# Protein RETARDED ROOT GROWTH-LIKE (RRL), Arabidopsis thaliana

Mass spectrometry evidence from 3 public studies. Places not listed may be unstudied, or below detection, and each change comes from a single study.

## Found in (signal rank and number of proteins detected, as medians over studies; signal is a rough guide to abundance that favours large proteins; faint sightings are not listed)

* cell suspension culture  rank 1800 of 4800 (1 study)
* cultured cells  rank 1400 of 2800 (1 study)

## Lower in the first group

* Arabidopsis thaliana suspension cell cultures; phosphate vs phosphite: 1.5× (n=4)